Histidine--tRNA ligase, cytoplasmic (Hars) in Mus musculus

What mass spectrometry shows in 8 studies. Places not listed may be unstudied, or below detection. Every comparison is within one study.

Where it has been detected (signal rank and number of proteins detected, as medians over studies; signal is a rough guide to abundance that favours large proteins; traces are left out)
somites	no. 720 of 7500 (1 study)
anterior presomitic mesoderm	no. 720 of 7500 (1 study)
posterior presomitic mesoderm	no. 770 of 7400 (1 study)
AML12 cells	no. 810 of 4100 (1 study)
muscle	no. 770 of 3500 (1 study)
Hepa 1-6 cells	no. 1000 of 4500 (1 study)
tendon	no. 1100 of 2300 (1 study)
striatum	no. 3100 of 7800 (1 study)

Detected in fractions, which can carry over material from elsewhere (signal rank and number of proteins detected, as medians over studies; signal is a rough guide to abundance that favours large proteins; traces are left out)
MH-S cells, extracellular vesicles	no. 350 of 4300 (1 study)

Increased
Ndufs4 knockout vs non-targeting control — allograft tumors of mouse melanoma cells grown in C57BL/6 mice — 1.3× (n=4)